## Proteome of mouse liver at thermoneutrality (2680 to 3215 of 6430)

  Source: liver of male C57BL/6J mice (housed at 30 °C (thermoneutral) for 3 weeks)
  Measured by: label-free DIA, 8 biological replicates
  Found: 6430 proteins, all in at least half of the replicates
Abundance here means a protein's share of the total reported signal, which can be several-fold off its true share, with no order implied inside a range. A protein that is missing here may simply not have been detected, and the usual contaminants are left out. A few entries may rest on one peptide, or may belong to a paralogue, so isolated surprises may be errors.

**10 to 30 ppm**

| gene name | protein |
| --- | --- |
| Abca8b | ABC-type organic anion transporter ABCA8B |
| Abcf2 | ATP-binding cassette sub-family F member 2 |
| Abcf3 | ATP-binding cassette sub-family F member 3 |
| Abhd6 | Monoacylglycerol lipase ABHD6 |
| Abi1 | Abl interactor 1 |
| Acmsd | 2-amino-3-carboxymuconate-6-semialdehyde decarboxylase |
| Acot8 | Acyl-coenzyme A thioesterase 8 |
| Acox3 | Peroxisomal acyl-coenzyme A oxidase 3 |
| Acss3 | Acyl-CoA synthetase short-chain family member 3, mitochondrial |
| Actl6a | Actin-like protein 6A |
| Actr1b | Beta-centractin |
| Adap2 | Arf-GAP with dual PH domain-containing protein 2 |
| Adarb1 | Double-stranded RNA-specific editase 1 |
| Add1 | Alpha-adducin |
| Add3 | Gamma-adducin |
| Afg1l | AFG1-like ATPase |
| Afg3l1 | Mitochondrial inner membrane m-AAA protease component AFG3L1 |
| Agfg1 | Arf-GAP domain and FG repeat-containing protein 1 |
| Agk | Acylglycerol kinase, mitochondrial |
| Agmo | Alkylglycerol monooxygenase |
| Ahcyl1 | S-adenosylhomocysteine hydrolase-like protein 1 |
| Ahsa2 | Activator of 90 kDa heat shock protein ATPase homolog 2 |
| Akap8 | A-kinase anchor protein 8 |
| Akr1b8 | Aldose reductase-related protein 2 |
| Akt1s1 | Proline-rich AKT1 substrate 1 |
| Alas2 | 5-aminolevulinate synthase, erythroid-specific, mitochondrial |
| Amdhd2 | N-acetylglucosamine-6-phosphate deacetylase |
| Anxa1 | Annexin A1 |
| Ap1s1 | AP-1 complex subunit sigma-1A |
| Ap3s1 | AP-3 complex subunit sigma-1 |
| Apoc2 | Apolipoprotein C-II |
| Apoc4 | Apolipoprotein C-IV |
| Araf | Serine/threonine-protein kinase A-Raf |
| Arap1 | Arf-GAP with Rho-GAP domain, ANK repeat and PH domain-containing protein 1 |
| Arfgap1 | ADP-ribosylation factor GTPase-activating protein 1 |
| Arglu1 | Arginine and glutamate-rich protein 1 |
| Arhgef12 | Rho guanine nucleotide exchange factor 12 |
| Arih1 | E3 ubiquitin-protein ligase ARIH1 |
| Arl1 | ADP-ribosylation factor-like protein 1 |
| Arsa | Arylsulfatase A |
| Ascc2 | Activating signal cointegrator 1 complex subunit 2 |
| Aspscr1 | Tether containing UBX domain for GLUT4 |
| Asrgl1 | Isoaspartyl peptidase/L-asparaginase |
| Atg2b | Autophagy-related protein 2 homolog B |
| Atp11b/Atp11c | Phospholipid-transporting ATPase IF |
| Atp6v1c1 | V-type proton ATPase subunit C 1 |
| Atp6v1d | V-type proton ATPase subunit D |
| Atxn10 | Ataxin-10 |
| Atxn7l3b | Ataxin-7-like protein 3B |
| Babam2 | BRISC and BRCA1-A complex member 2 |
| Bax | Apoptosis regulator BAX |
| Bccip | BRCA2 and CDKN1A-interacting protein |
| Bdh2 | Dehydrogenase/reductase SDR family member 6 |
| Bid | BH3-interacting domain death agonist |
| Bnip3 | BCL2/adenovirus E1B 19 kDa protein-interacting protein 3 |
| Brk1 | Protein BRICK1 |
| Bst2 | Bone marrow stromal antigen 2 |
| Bub3 | Mitotic checkpoint protein BUB3 |
| Capn1 | Calpain-1 catalytic subunit |
| Capn7 | Calpain-7 |
| Casp7 | Caspase-7 |
| Casp8 | Caspase-8 |
| Cavin1 | Caveolae-associated protein 1 |
| Ccdc51 | Mitochondrial potassium channel |
| Ccdc9 | Coiled-coil domain-containing protein 9 |
| Cd302 | CD302 antigen |
| Cd44 | CD44 antigen |
| Cd9 | CD9 antigen |
| Cdc123 | Translation initiation factor eIF2 assembly protein |
| Cdc42ep1 | Cdc42 effector protein 1 |
| Cdc5l | Cell division cycle 5-like protein |
| Cdk11b | Cyclin-dependent kinase 11B |
| Celf1 | CUGBP Elav-like family member 1 |
| Chac2 | Putative glutathione-specific gamma-glutamylcyclotransferase 2 |
| Chkb | Choline/ethanolamine kinase |
| Chmp1b1/Chmp1b2 | Charged multivesicular body protein 1B1 |
| Ciao2a | Cytosolic iron-sulfur assembly component 2A |
| Clcc1 | Chloride channel CLIC-like protein 1 |
| Clec4g | C-type lectin domain family 4 member G |
| Clgn | Calmegin |
| Clpb | Mitochondrial disaggregase |
| Cmtm6 | CKLF-like MARVEL transmembrane domain-containing protein 6 |
| Cmtm8 | CKLF-like MARVEL transmembrane domain-containing protein 8 |
| Cnot2 | CCR4-NOT transcription complex subunit 2 |
| Cnot7 | CCR4-NOT transcription complex subunit 7 |
| Col15a1 | Collagen alpha-1(XV) chain |
| Col4a2 | Collagen alpha-2(IV) chain |
| Commd2 | COMM domain-containing protein 2 |
| Cops5 | COP9 signalosome complex subunit 5 |
| Coro7 | Coronin-7 |
| Cox15 | Heme A synthase COX15 |
| Cox20 | Cytochrome c oxidase assembly protein COX20, mitochondrial |
| Cpsf1 | Cleavage and polyadenylation specificity factor subunit 1 |
| Cryzl2 | Quinone oxidoreductase-like protein 2 |
| Csk | Tyrosine-protein kinase CSK |
| Csrp1 | Cysteine and glycine-rich protein 1 |
| Ctbp1/Ctbp2 | C-terminal-binding protein 1 |
| Cul3 | Cullin-3 |
| Cul4a | Cullin-4A |
| Cul5 | Cullin-5 |
| Cwc15 | Spliceosome-associated protein CWC15 homolog |
| Cyfip1 | Cytoplasmic FMR1-interacting protein 1 |
| Cyp17a1 | Steroid 17-alpha-hydroxylase/17,20 lyase |
| Cyrib | CYFIP-related Rac1 interactor B |
| Dctn3 | Dynactin subunit 3 |
| Ddx19a | ATP-dependent RNA helicase DDX19A |
| Ddx42 | ATP-dependent RNA helicase DDX42 |
| Ddx46 | Probable ATP-dependent RNA helicase DDX46 |
| Deptor | DEP domain-containing mTOR-interacting protein |
| Dhtkd1 | 2-oxoadipate dehydrogenase complex component E1 |
| Dis3l2 | DIS3-like exonuclease 2 |
| Dmd | Dystrophin |
| Dnajb12 | DnaJ homolog subfamily B member 12 |
| Dnajb6/Dnajb2 | DnaJ homolog subfamily B member 6 |
| Dnajc2 | DnaJ homolog subfamily C member 2 |
| Dnajc7 | DnaJ homolog subfamily C member 7 |
| Dnase2 | Deoxyribonuclease-2-alpha |
| Dock9 | Dedicator of cytokinesis protein 9 |
| Dohh | Deoxyhypusine hydroxylase |
| Dpep1 | Dipeptidase 1 |
| Dph5 | Diphthine methyl ester synthase |
| Dpm3 | Dolichol-phosphate mannosyltransferase subunit 3 |
| Dsc2 | Desmocollin-2 |
| Dtd2 | D-aminoacyl-tRNA deacylase 2 |
| Dtymk | Thymidylate kinase |
| Dusp23 | Dual specificity protein phosphatase 23 |
| Dync1i2 | Cytoplasmic dynein 1 intermediate chain 2 |
| Ebag9 | Receptor-binding cancer antigen expressed on SiSo cells |
| Edc4 | Enhancer of mRNA-decapping protein 4 |
| Eef1e1 | Eukaryotic translation elongation factor 1 epsilon-1 |
| Eif2d | Eukaryotic translation initiation factor 2D |
| Eif4ebp2 | Eukaryotic translation initiation factor 4E-binding protein 2 |
| Elac2 | Zinc phosphodiesterase ELAC protein 2 |
| Emc2 | ER membrane protein complex subunit 2 |
| Eml4 | Echinoderm microtubule-associated protein-like 4 |
| Enpp3 | Ectonucleotide pyrophosphatase/phosphodiesterase family member 3 |
| Enpp4 | Bis(5'-adenosyl)-triphosphatase enpp4 |
| Erg28 | Ergosterol biosynthetic protein 28 homolog |
| Ero1b | ERO1-like protein beta |
| Errfi1 | ERBB receptor feedback inhibitor 1 |
| Esyt1 | Extended synaptotagmin-1 |
| Esyt2 | Extended synaptotagmin-2 |
| Exoc3 | Exocyst complex component 3 |
| Exoc4 | Exocyst complex component 4 |
| Exosc7 | Exosome complex exonuclease RRP42 |
| F12 | Coagulation factor XII |
| Fadd | FAS-associated death domain protein |
| Fam3c | Protein FAM3C |
| Farp1 | FERM, ARHGEF and pleckstrin domain-containing protein 1 |
| Fbxo3 | F-box only protein 3 |
| Fcho2 | F-BAR domain only protein 2 |
| Fdft1 | Squalene synthase |
| Fgf1 | Fibroblast growth factor 1 |
| Fhip2a | FHF complex subunit HOOK interacting protein 2A |
| Fhit | Bis(5'-adenosyl)-triphosphatase |
| Fkbp15 | FK506-binding protein 15 |
| Flot1 | Flotillin-1 |
| Flot2 | Flotillin-2 |
| Fn3k | Fructosamine-3-kinase |
| Fn3krp | Ketosamine-3-kinase |
| Fxr1 | RNA-binding protein FXR1 |
| Gak | Cyclin-G-associated kinase |
| Gapvd1 | GTPase-activating protein and VPS9 domain-containing protein 1 |
| Gatd1 | Glutamine amidotransferase-like class 1 domain-containing protein 1 |
| Gbp7 | Guanylate-binding protein 7 |
| Gch1 | GTP cyclohydrolase 1 |
| Gfm2 | Ribosome-releasing factor 2, mitochondrial |
| Gfpt1 | Glutamine--fructose-6-phosphate aminotransferase [isomerizing] 1 |
| Gga1 | ADP-ribosylation factor-binding protein GGA1 |
| Gigyf2 | GRB10-interacting GYF protein 2 |
| Ginm1 | Glycoprotein integral membrane protein 1 |
| Gipc1 | PDZ domain-containing protein GIPC1 |
| Glmp | Glycosylated lysosomal membrane protein |
| Golga2 | Golgin subfamily A member 2 |
| Golga5 | Golgin subfamily A member 5 |
| Golph3 | Golgi phosphoprotein 3 |
| Gprin3 | G protein-regulated inducer of neurite outgrowth 3 |
| Gpx7 | Glutathione peroxidase 7 |
| Grb7 | Growth factor receptor-bound protein 7 |
| Gtf2f2 | General transcription factor IIF subunit 2 |
| Hars2 | Histidine--tRNA ligase, mitochondrial |
| Hbb-bh0/Hbb-bh1 | Hemoglobin subunit beta-H0 |
| Hbb-y | Hemoglobin subunit epsilon-Y2 |
| Hbs1l | HBS1-like protein |
| Hcfc1 | Host cell factor 1 |
| Hck/Lyn/Yes1 | Tyrosine-protein kinase HCK |
| Hdgfl2 | Hepatoma-derived growth factor-related protein 2 |
| Heatr3 | HEAT repeat-containing protein 3 |
| Hectd3 | E3 ubiquitin-protein ligase HECTD3 |
| Hexim1 | Protein HEXIM1 |
| Hmga1 | High mobility group protein HMG-I/HMG-Y |
| Hnf4a | Hepatocyte nuclear factor 4-alpha |
| Hook3 | Protein Hook homolog 3 |
| Hopx | Homeodomain-only protein |
| Hsd3b1 | 3 beta-hydroxysteroid dehydrogenase/Delta 5-->4-isomerase type 1 |
| Hspa14 | Heat shock 70 kDa protein 14 |
| Hypk | Huntingtin-interacting protein K |
| Ibtk | Inhibitor of Bruton tyrosine kinase |
| Icam1 | Intercellular adhesion molecule 1 |
| Idnk | Probable gluconokinase |
| Ier3ip1 | Immediate early response 3-interacting protein 1 |
| Ifih1 | Interferon-induced helicase C domain-containing protein 1 |
| Igf2r | Cation-independent mannose-6-phosphate receptor |
| Igfbp4 | Insulin-like growth factor-binding protein 4 |
| Ighg/Ighg2a | Ig gamma-2A chain C region, A allele |
| Igtp | Immunity-related GTPase family M protein 3 |
| Ilk | Scaffold protein ILK |
| Itih3 | Inter-alpha-trypsin inhibitor heavy chain H3 |
| Itpk1 | Inositol-tetrakisphosphate 1-kinase |
| Jpt2 | Jupiter microtubule associated homolog 2 |
| Kank2 | KN motif and ankyrin repeat domain-containing protein 2 |
| Kif5a/Kif5b | Kinesin heavy chain isoform 5A |
| Klc2/Klc4 | Kinesin light chain 2 |
| Klc4 | Kinesin light chain 4 |
| Klkb1 | Plasma kallikrein |
| Krt19 | Keratin, type I cytoskeletal 19 |
| L3hypdh | Trans-L-3-hydroxyproline dehydratase |
| Larp4b | La-related protein 4B |
| Lbr | Delta(14)-sterol reductase LBR |
| Ldah | Lipid droplet-associated hydrolase |
| Lias | Lipoyl synthase, mitochondrial |
| Lims1 | LIM and senescent cell antigen-like-containing domain protein 1 |
| Lin7a | Protein lin-7 homolog A |
| Litaf | Lipopolysaccharide-induced tumor necrosis factor-alpha factor homolog |
| Lpgat1 | Acyl-CoA:lysophosphatidylglycerol acyltransferase 1 |
| Lrrfip1 | Leucine-rich repeat flightless-interacting protein 1 |
| Lrrfip2 | Leucine-rich repeat flightless-interacting protein 2 |
| Lsm12 | Protein LSM12 |
| Lsm4 | U6 snRNA-associated Sm-like protein LSm4 |
| Lsm6 | U6 snRNA-associated Sm-like protein LSm6 |
| Lsm8 | U6 snRNA-associated Sm-like protein LSm8 |
| Luc7l2 | Putative RNA-binding protein Luc7-like 2 |
| Maip1 | m-AAA protease-interacting protein 1, mitochondrial |
| Map2k3 | Dual specificity mitogen-activated protein kinase kinase 3 |
| Map3k3 | Mitogen-activated protein kinase kinase kinase 3 |
| Mapda | N6-Methyl-AMP deaminase |
| Mapk9 | Mitogen-activated protein kinase 9 |
| Marchf5 | E3 ubiquitin-protein ligase MARCHF5 |
| Marcks | Myristoylated alanine-rich C-kinase substrate |
| Marcksl1 | MARCKS-related protein |
| Masp2 | Mannan-binding lectin serine protease 2 |
| Mcu | Calcium uniporter protein, mitochondrial |
| Mfap1a/Mfap1b | Microfibrillar-associated protein 1A |
| Mfn1 | Mitofusin-1 |
| Mid1ip1 | Mid1-interacting protein 1 |
| Miga2 | Mitoguardin 2 |
| Mindy3 | Ubiquitin carboxyl-terminal hydrolase MINDY-3 |
| Mink1 | Misshapen-like kinase 1 |
| Mospd2 | Motile sperm domain-containing protein 2 |
| Mpv17 | Mitochondrial inner membrane protein Mpv17 |
| Mrpl15 | Large ribosomal subunit protein uL15m |
| Mrpl18 | Large ribosomal subunit protein uL18m |
| Mrpl23 | Large ribosomal subunit protein uL23m |
| Mrpl32 | Large ribosomal subunit protein bL32m |
| Mrpl4 | Large ribosomal subunit protein uL4m |
| Mrpl49 | Large ribosomal subunit protein mL49 |
| Mrpl55 | Large ribosomal subunit protein mL55 |
| Mrps10 | Small ribosomal subunit protein uS10m |
| Mrps15 | Small ribosomal subunit protein uS15m |
| Mrps18a | Large ribosomal subunit protein mL66 |
| Mrps18b | Small ribosomal subunit protein mS40 |
| Mrps21 | Small ribosomal subunit protein bS21m |
| Mrps33 | Small ribosomal subunit protein mS33 |
| Mrps35 | Small ribosomal subunit protein mS35 |
| Mrps5 | Small ribosomal subunit protein uS5m |
| Mrrf | Ribosome-recycling factor, mitochondrial |
| Msmo1 | Methylsterol monooxygenase 1 |
| Msrb2 | Methionine-R-sulfoxide reductase B2, mitochondrial |
| Mt-Cyb | Cytochrome b |
| Mtch1 | Mitochondrial carrier homolog 1 |
| Mtif2 | Translation initiation factor IF-2, mitochondrial |
| Mtor | Serine/threonine-protein kinase mTOR |
| Mtss1 | Protein MTSS 1 |
| Mtus1 | Microtubule-associated tumor suppressor 1 homolog |
| Myl1 | Myosin light chain 1/3, skeletal muscle isoform |
| Mylk | Myosin light chain kinase, smooth muscle |
| Myo1d | Unconventional myosin-Id |
| Myo1e | Unconventional myosin-Ie |
| Myo3b | Myosin-IIIb |
| Napg | Gamma-soluble NSF attachment protein |
| Nat10 | RNA cytidine acetyltransferase |
| Nat8f7/Nat8f3 | N-acetyltransferase family 8 member 7 |
| Ncbp2 | Nuclear cap-binding protein subunit 2 |
| Nckap1l | Nck-associated protein 1-like |
| Ndrg3 | Protein NDRG3 |
| Ndufa1 | NADH dehydrogenase [ubiquinone] 1 alpha subcomplex subunit 1 |
| Ndufaf1 | Complex I intermediate-associated protein 30, mitochondrial |
| Nectin1 | Nectin-1 |
| Nectin2 | Nectin-2 |
| Nek7 | Serine/threonine-protein kinase Nek7 |
| Nfic | Nuclear factor 1 C-type |
| Ngly1 | Peptide-N(4)-(N-acetyl-beta-glucosaminyl)asparagine amidase |
| Nherf2 | Na(+)/H(+) exchange regulatory cofactor NHE-RF2 |
| Nme3 | Nucleoside diphosphate kinase 3 |
| Nmrk1 | Nicotinamide riboside kinase 1 |
| Nop2 | 28S rRNA (cytosine-C(5))-methyltransferase |
| Nqo1 | NAD(P)H dehydrogenase [quinone] 1 |
| Nub1 | NEDD8 ultimate buster 1 |
| Nudt16 | U8 snoRNA-decapping enzyme |
| Nudt2 | Bis(5'-nucleosyl)-tetraphosphatase [asymmetrical] |
| Nudt4 | Diphosphoinositol polyphosphate phosphohydrolase 2 |
| Nudt8 | Mitochondrial coenzyme A diphosphatase NUDT8 |
| Numb | Protein numb homolog |
| Numbl/Numb | Numb-like protein |
| Nup210 | Nuclear pore membrane glycoprotein 210 |
| Nup50 | Nuclear pore complex protein Nup50 |
| Ogfr | Opioid growth factor receptor |
| Ogt | UDP-N-acetylglucosamine--peptide N-acetylglucosaminyltransferase 110 kDa subunit |
| Orm2/Orm1 | Alpha-1-acid glycoprotein 2 |
| Ormdl2 | ORM1-like protein 2 |
| Os9 | Protein OS-9 |
| Osbpl8 | Oxysterol-binding protein-related protein 8 |
| Osgep | tRNA N6-adenosine threonylcarbamoyltransferase |
| Oxld1 | Oxidoreductase-like domain-containing protein 1 |
| P01631 | Ig kappa chain V-II region 26-10 |
| P2rx4 | P2X purinoceptor 4 |
| Paip2 | Polyadenylate-binding protein-interacting protein 2 |
| Pakap | PALM2-AKAP2 fusion protein |
| Parp1 | Poly [ADP-ribose] polymerase 1 |
| Parp9 | Protein mono-ADP-ribosyltransferase PARP9 |
| Pbdc1 | Protein PBDC1 |
| Pcna | Proliferating cell nuclear antigen |
| Pdcd10 | Programmed cell death protein 10 |
| Pdcd11 | Protein RRP5 homolog |
| Pde12 | 2',5'-phosphodiesterase 12 |
| Pde3b | cGMP-inhibited 3',5'-cyclic phosphodiesterase 3B |
| Pea15 | Astrocytic phosphoprotein PEA-15 |
| Pex10 | Peroxisome biogenesis factor 10 |
| Pex11g | Peroxisomal membrane protein 11C |
| Pex13 | Peroxisomal membrane protein PEX13 |
| Pex26 | Peroxisome assembly protein 26 |
| Pex39 | Peroxisomal biogenesis factor 39 |
| Pfdn5 | Prefoldin subunit 5 |
| Pglyrp2 | N-acetylmuramoyl-L-alanine amidase |
| Phf5a | PHD finger-like domain-containing protein 5A |
| Phkg2 | Phosphorylase b kinase gamma catalytic chain, liver/testis isoform |
| Pi4ka | Phosphatidylinositol 4-kinase alpha |
| Pigs | GPI-anchor transamidase component PIGS |
| Plcb3 | 1-phosphatidylinositol 4,5-bisphosphate phosphodiesterase beta-3 |
| Plch1 | 1-phosphatidylinositol 4,5-bisphosphate phosphodiesterase eta-1 |
| Pml | Protein PML |
| Pnkp | Bifunctional polynucleotide phosphatase/kinase |
| Pnn | Pinin |
| Pnpla8 | Calcium-independent phospholipase A2-gamma |
| Polr2b | DNA-directed RNA polymerase II subunit RPB2 |
| Ppip5k2 | Inositol hexakisphosphate and diphosphoinositol-pentakisphosphate kinase 2 |
| Ppme1 | Protein phosphatase methylesterase 1 |
| Ppp1cc | Serine/threonine-protein phosphatase PP1-gamma catalytic subunit |
| Ppp1r12a | Protein phosphatase 1 regulatory subunit 12A |
| Ppp1r2 | Protein phosphatase inhibitor 2 |
| Ppp2r2a/Ppp2r2c | Serine/threonine-protein phosphatase 2A 55 kDa regulatory subunit B alpha isoform |
| Ppp2r5e | Serine/threonine-protein phosphatase 2A 56 kDa regulatory subunit epsilon isoform |
| Ppp3cb/Ppp3ca | Serine/threonine-protein phosphatase 2B catalytic subunit beta isoform |
| Ppp3r1 | Calcineurin subunit B type 1 |
| Ppp6r1 | Serine/threonine-protein phosphatase 6 regulatory subunit 1 |
| Ppt2 | Lysosomal thioesterase PPT2 |
| Prcp | Lysosomal Pro-X carboxypeptidase |
| Prkag1/Prkag2 | 5'-AMP-activated protein kinase subunit gamma-1 |
| Prkra | Interferon-inducible double-stranded RNA-dependent protein kinase activator A |
| Prmt5 | Protein arginine N-methyltransferase 5 |
| Prpf4 | U4/U6 small nuclear ribonucleoprotein Prp4 |
| Prpf6 | Pre-mRNA-processing factor 6 |
| Prrc2c | Protein PRRC2C |
| Psmg1 | Proteasome assembly chaperone 1 |
| Ptgs1 | Prostaglandin G/H synthase 1 |
| Ptpmt1 | Phosphatidylglycerophosphatase and protein-tyrosine phosphatase 1 |
| Pxn | Paxillin |
| Q91Z58 | Uncharacterized protein C6orf132 homolog |
| Q9CRC3 | UPF0235 protein C15orf40 homolog |
| Rab24 | Ras-related protein Rab-24 |
| Rab33b | Ras-related protein Rab-33B |
| Rab35 | Ras-related protein Rab-35 |
| Rab5b | Ras-related protein Rab-5B |
| Rac2 | Ras-related C3 botulinum toxin substrate 2 |
| Rap2b/Rap2a/Rap2c | Ras-related protein Rap-2b |
| Rap2c | Ras-related protein Rap-2c |
| Rbks | Ribokinase |
| Rbm10 | RNA-binding protein 10 |
| Rbm25 | RNA-binding protein 25 |
| Rbm3 | RNA-binding protein 3 |
| Rbm4 | RNA-binding protein 4 |
| Rbm46/A1cf/Rbm47 | Probable RNA-binding protein 46 |
| Rbm47 | RNA-binding protein 47 |
| Rbx1 | E3 ubiquitin-protein ligase RBX1 |
| Rcc1 | Regulator of chromosome condensation |
| Rcn3 | Reticulocalbin-3 |
| Rdh13 | Retinol dehydrogenase 13 |
| Rdh14 | Retinol dehydrogenase 14 |
| Rhog | Rho-related GTP-binding protein RhoG |
| Rilp | Rab-interacting lysosomal protein |
| Rnf126 | E3 ubiquitin-protein ligase RNF126 |
| Rnf181 | E3 ubiquitin-protein ligase RNF181 |
| Rprd1b | Regulation of nuclear pre-mRNA domain-containing protein 1B |
| Rras/Rras2 | Ras-related protein R-Ras |
| Rwdd4 | RWD domain-containing protein 4 |
| Sars2 | Serine--tRNA ligase, mitochondrial |
| Sart3 | Spliceosome associated factor 3, U4/U6 recycling protein |
| Sat2 | Thialysine N-epsilon-acetyltransferase |
| Scamp1 | Secretory carrier-associated membrane protein 1 |
| Sdc4 | Syndecan-4 |
| Sdhaf4 | Succinate dehydrogenase assembly factor 4, mitochondrial |
| Sel1l | Protein sel-1 homolog 1 |
| Sema4g | Semaphorin-4G |
| Serpina10 | Protein Z-dependent protease inhibitor |
| Serpina6 | Corticosteroid-binding globulin |
| Serpinb1a | Leukocyte elastase inhibitor A |
| Serpind1 | Heparin cofactor 2 |
| Serpinf1 | Pigment epithelium-derived factor |
| Setd3 | Actin-histidine N-methyltransferase |
| Sf1 | Splicing factor 1 |
| Sfxn5 | Sideroflexin-5 |
| Sgpp1 | Sphingosine-1-phosphate phosphatase 1 |
| Sh3bgrl2 | SH3 domain-binding glutamic acid-rich-like protein 2 |
| Sh3bgrl3 | SH3 domain-binding glutamic acid-rich-like protein 3 |
| Sh3gl1 | Endophilin-A2 |
| Sh3glb1 | Endophilin-B1 |
| Siae | Sialate O-acetylesterase |
| Sirt3 | NAD-dependent protein deacetylase sirtuin-3 |
| Sirt5 | NAD-dependent protein deacylase sirtuin-5, mitochondrial |
| Skic2 | Superkiller complex protein 2 |
| Slain2 | SLAIN motif-containing protein 2 |
| Slc16a10 | Monocarboxylate transporter 10 |
| Slc16a7 | Monocarboxylate transporter 2 |
| Slc25a21 | Mitochondrial 2-oxodicarboxylate carrier |
| Slc25a23 | Mitochondrial adenyl nucleotide antiporter SLC25A23 |
| Slc25a45 | Solute carrier family 25 member 45 |
| Slc25a51 | Mitochondrial nicotinamide adenine dinucleotide transporter SLC25A51 |
| Slc2a9 | Solute carrier family 2, facilitated glucose transporter member 9 |
| Slc31a1 | High affinity copper uptake protein 1 |
| Slc3a2 | Amino acid transporter heavy chain SLC3A2 |
| Slc7a2 | Cationic amino acid transporter 2 |
| Slk | STE20-like serine/threonine-protein kinase |
| Smad2 | Mothers against decapentaplegic homolog 2 |
| Smc1a | Structural maintenance of chromosomes protein 1A |
| Snapin | SNARE-associated protein Snapin |
| Snca | Alpha-synuclein |
| Snrpb2 | U2 small nuclear ribonucleoprotein B'' |
| Snrpc | U1 small nuclear ribonucleoprotein C |
| Snx1 | Sorting nexin-1 |
| Snx27 | Sorting nexin-27 |
| Snx6 | Sorting nexin-6 |
| Sorbs3 | Vinexin |
| Spag9 | C-Jun-amino-terminal kinase-interacting protein 4 |
| Sphk2 | Sphingosine kinase 2 |
| Sppl2a | Signal peptide peptidase-like 2A |
| Sqle | Squalene monooxygenase |
| Sqstm1 | Sequestosome-1 |
| Stab2 | Stabilin-2 |
| Stam | Signal transducing adapter molecule 1 |
| Stat5b | Signal transducer and activator of transcription 5B |
| Steap3 | Metalloreductase STEAP3 |
| Stmn1 | Stathmin |
| Stub1 | E3 ubiquitin-protein ligase CHIP |
| Stx17 | Syntaxin-17 |
| Stx4 | Syntaxin-4 |
| Stx8 | Syntaxin-8 |
| Stxbp3 | Syntaxin-binding protein 3 |
| Svil | Supervillin |
| Swap70 | Switch-associated protein 70 |
| Syngr2 | Synaptogyrin-2 |
| Synm | Synemin |
| Syvn1 | E3 ubiquitin-protein ligase synoviolin |
| Tagln | Transgelin |
| Tapbpl | Tapasin-related protein |
| Tbc1d13 | TBC1 domain family member 13 |
| Tbc1d2b | TBC1 domain family member 2B |
| Tbc1d9b | TBC1 domain family member 9B |
| Tbl2 | Transducin beta-like protein 2 |
| Tcerg1 | Transcription elongation regulator 1 |
| Thop1 | Thimet oligopeptidase |
| Thumpd1 | THUMP domain-containing protein 1 |
| Tial1 | Nucleolysin TIAR |
| Timm22 | Mitochondrial import inner membrane translocase subunit Tim22 |
| Timm29 | Mitochondrial import inner membrane translocase subunit Tim29 |
| Timmdc1 | Complex I assembly factor TIMMDC1, mitochondrial |
| Tiprl | TIP41-like protein |
| Tjp3 | Tight junction protein ZO-3 |
| Tmem126b | Complex I assembly factor TMEM126B, mitochondrial |
| Tmem167a | Protein kish-A |
| Tmem254 | Transmembrane protein 254 |
| Tmem38b | Trimeric intracellular cation channel type B |
| Tmtc3 | Protein O-mannosyl-transferase TMTC3 |
| Tmx3 | Protein disulfide-isomerase TMX3 |
| Tmx4 | Thioredoxin-related transmembrane protein 4 |
| Tnfaip8l1 | Tumor necrosis factor alpha-induced protein 8-like protein 1 |
| Tns2 | Tensin-2 |
| Tomm34 | Mitochondrial import receptor subunit TOM34 |
| Top2b | DNA topoisomerase 2-beta |
| Tor1a | Torsin-1A |
| Trappc5 | Trafficking protein particle complex subunit 5 |
| Trim14 | Tripartite motif-containing protein 14 |
| Trim25 | E3 ubiquitin/ISG15 ligase TRIM25 |
| Trir | Telomerase RNA component interacting RNase |
| Trpc4 | Short transient receptor potential channel 4 |
| Tspo | Translocator protein |
| Ttc1 | Tetratricopeptide repeat protein 1 |
| Ttc14 | Tetratricopeptide repeat protein 14 |
| Ttn | Titin |
| Ttyh2 | Protein tweety homolog 2 |
| Tubb6 | Tubulin beta-6 chain |
| Tut7 | Terminal uridylyltransferase 7 |
| U2surp | U2 snRNP-associated SURP motif-containing protein |
| Uap1 | UDP-N-acetylhexosamine pyrophosphorylase |
| Uba2 | SUMO-activating enzyme subunit 2 |
| Uba5 | Ubiquitin-like modifier-activating enzyme 5 |
| Uba6 | Ubiquitin-like modifier-activating enzyme 6 |
| Ubac2 | Ubiquitin-associated domain-containing protein 2 |
| Ube2a | Ubiquitin-conjugating enzyme E2 A |
| Ube2h | Ubiquitin-conjugating enzyme E2 H |
| Ube2j1 | Ubiquitin-conjugating enzyme E2 J1 |
| Ube2z | Ubiquitin-conjugating enzyme E2 Z |
| Ubl4a | Ubiquitin-like protein 4A |
| Ubl5 | Ubiquitin-like protein 5 |
| Ublcp1 | Ubiquitin-like domain-containing CTD phosphatase 1 |
| Ubqln4 | Ubiquilin-4 |
| Ubxn7 | UBX domain-containing protein 7 |
| Uros | Uroporphyrinogen-III synthase |
| Vac14 | Protein VAC14 homolog |
| Vcpip1 | Deubiquitinating protein VCPIP1 |
| Vps26b | Vacuolar protein sorting-associated protein 26B |
| Vps45 | Vacuolar protein sorting-associated protein 45 |
| Vta1 | Vacuolar protein sorting-associated protein VTA1 homolog |
| Vti1b | Vesicle transport through interaction with t-SNAREs homolog 1B |
| Washc2 | WASH complex subunit 2 |
| Xpnpep3 | Xaa-Pro aminopeptidase 3 |
| Xrcc5 | X-ray repair cross-complementing protein 5 |
| Xrcc6 | X-ray repair cross-complementing protein 6 |
| Xrn2 | 5'-3' exoribonuclease 2 |
| Yipf5 | Protein YIPF5 |
| Yme1l1 | ATP-dependent zinc metalloprotease YME1L1 |
| Ythdf3 | YTH domain-containing family protein 3 |
| Zc3hav1 | Zinc finger CCCH-type antiviral protein 1 |
| Zfyve1 | Zinc finger FYVE domain-containing protein 1 |
| Zfyve19 | Abscission/NoCut checkpoint regulator |
| Znrd2 | Protein ZNRD2 |
| Zpr1 | Zinc finger protein ZPR1 |